**Gallus gallus APRT Adenine phosphoribosyltransferase [A0A1D5NUK5]**

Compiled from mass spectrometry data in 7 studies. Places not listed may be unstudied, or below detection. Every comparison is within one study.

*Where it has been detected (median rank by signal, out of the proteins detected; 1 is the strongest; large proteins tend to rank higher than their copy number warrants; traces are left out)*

midbrain [#450 of 5800 (1 study)]
chondrogenic micromass culture [#1200 of 5900 (1 study)]
DT40 cells [#1100 of 5100 (2 studies, 700 to 1500)]
brain [#1800 of 6300 (1 study)]
liver [#3400 of 5300 (1 study)]
bursa of Fabricius (Gallus gallus with Reticuloendotheliosis virus) [#3900 of 5600 (1 study)]